## Gallus gallus CAMSAP1 – Calmodulin regulated spectrin associated protein 1

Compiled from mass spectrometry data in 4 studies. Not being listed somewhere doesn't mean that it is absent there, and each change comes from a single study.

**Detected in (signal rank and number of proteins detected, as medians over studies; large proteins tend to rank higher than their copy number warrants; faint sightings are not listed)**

- brain | #2200 of 6300 (1 study)
- DT40 cells | #2600 of 6100 (1 study)
- bursa of Fabricius (Gallus gallus with Reticuloendotheliosis virus) | #2900 of 5600 (1 study)

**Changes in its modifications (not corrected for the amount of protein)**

- S1105 phosphorylation (F1NV18): 4 h incubation at 37.8 °C vs diapause, in chicken embryos (blastoderm): 1.4× higher (n=3)
- S1226 phosphorylation (F1NV18): 4 h incubation at 37.8 °C vs diapause, in chicken embryos (blastoderm): 1.3× higher (n=3)